**Homo sapiens GPR75-ASB3 (Ankyrin repeat and SOCS box protein 3) [H7BYZ6]**

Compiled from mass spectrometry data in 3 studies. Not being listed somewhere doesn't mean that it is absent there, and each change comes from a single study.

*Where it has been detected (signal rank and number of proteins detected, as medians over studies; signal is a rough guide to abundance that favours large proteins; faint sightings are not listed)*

NALM-6 cells | #5400 of 8100 (1 study)

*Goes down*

day 4 of differentiation vs day 0 iPSCs — human Ff-I01 iPSCs differentiated into hepatocyte-like cells in 2D culture — 2.2-fold (n=2)
day 7 of differentiation vs day 0 iPSCs — human Ff-I01 iPSCs differentiated into hepatocyte-like cells in 2D culture — 1.5-fold (n=3)
day 9 of differentiation vs day 0 iPSCs — human Ff-I01 iPSCs differentiated into hepatocyte-like cells in 2D culture — 1.6-fold (n=3)
day 11 of differentiation vs day 0 iPSCs — human Ff-I01 iPSCs differentiated into hepatocyte-like cells in 2D culture — 2.7-fold (n=3); this study has 3 more such comparisons
day 59 duct-like organoids vs day 13 pancreatic progenitors — pancreatic cells differentiated in vitro from human embryonic stem cell line HUES8 — 1.6-fold (n=3)